== Macaca mulatta CLIC4 (Chloride intracellular channel protein) ==

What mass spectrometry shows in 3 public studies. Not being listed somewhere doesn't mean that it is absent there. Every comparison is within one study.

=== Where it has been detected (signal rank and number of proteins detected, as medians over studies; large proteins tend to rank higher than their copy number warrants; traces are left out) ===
- kidney | #320 of 5900 (1 study)
- carotid artery | #440 of 4500 (1 study)
- aortic arch | #520 of 4800 (1 study)
- uterus | #520 of 4800 (1 study)
- lung | #660 of 6200 (1 study)
- femoral artery | #590 of 3500 (1 study)
- seminal plasma | #430 of 1600 (1 study)
- heart | #630 of 3300 (1 study)
- fallopian tube | #900 of 6400 (1 study)
- ileocecum | #940 of 5300 (1 study)
- cecum | #1100 of 6500 (1 study)
- hippocampus | #1000 of 5800 (1 study)
- hypothalamus | #1100 of 6100 (1 study)
- stomach | #1100 of 6600 (1 study)
- femoral vein | #820 of 3300 (1 study)
- spleen | #1300 of 6400 (1 study)
- thyroid gland | #1100 of 5000 (1 study)
- skin of back | #1300 of 5300 (1 study)
- duodenum | #1300 of 5900 (1 study)
- dorsolateral prefrontal cortex | #600 of 1100 (1 study)
- primary visual cortex | #660 of 1200 (1 study)
- ovary | #1200 of 4400 (1 study)
- adrenal gland | #1800 of 7100 (1 study)
- pancreas | #1600 of 5300 (1 study)
- liver | #1600 of 4900 (1 study)
- facial skin | #1800 of 3400 (1 study)
- superior temporal gyrus | #2400 of 6000 (1 study)
- thymus | #2700 of 6800 (1 study)
- supramarginal gyrus | #3000 of 6200 (1 study)
- pituitary gland | #3500 of 7200 (1 study)
- frontal pole | #3700 of 6000 (1 study)